## Gallus gallus A0A3Q2UQ22 – DNA-directed RNA polymerase subunit

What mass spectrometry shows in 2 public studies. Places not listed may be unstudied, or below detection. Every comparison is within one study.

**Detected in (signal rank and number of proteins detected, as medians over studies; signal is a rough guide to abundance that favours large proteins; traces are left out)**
chondrogenic micromass culture [#3200 of 5900 (1 study)]

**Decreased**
chondrogenic micromass cultures from chicken embryonic limb bud chondroprogenitor cells | day 15 vs day 1 of chondrogenic culture | quantified only in Day 1 (n=3)
chondrogenic micromass cultures from chicken embryonic limb bud chondroprogenitor cells | day 6 vs day 1 of chondrogenic culture | quantified only in Day 1 (n=3)

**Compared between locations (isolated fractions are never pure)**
Gallus gallus embryo cells | migrasomes (collagen) vs cell body | 1.4x lower (n=3)
Gallus gallus embryo cells | migrasomes (trypsin) vs cell body | 1.6x lower (n=2)